PLEOSDRAFT_1053341 Glycoside hydrolase family 16 protein, Pleurotus ostreatus

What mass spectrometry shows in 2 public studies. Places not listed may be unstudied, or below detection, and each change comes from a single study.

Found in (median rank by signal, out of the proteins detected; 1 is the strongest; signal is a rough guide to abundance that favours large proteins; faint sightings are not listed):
  cultured cells	rank 1400 of 3500 (2 studies, 1000 to 1700)

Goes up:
  xylose only vs glucose only as carbon source — Pleurotus ostreatus mycelium grown in submerged culture — 2.4× (n=2)
  30% glucose/70% xylose vs glucose only as carbon source — Pleurotus ostreatus mycelium grown in submerged culture — 2× (n=2)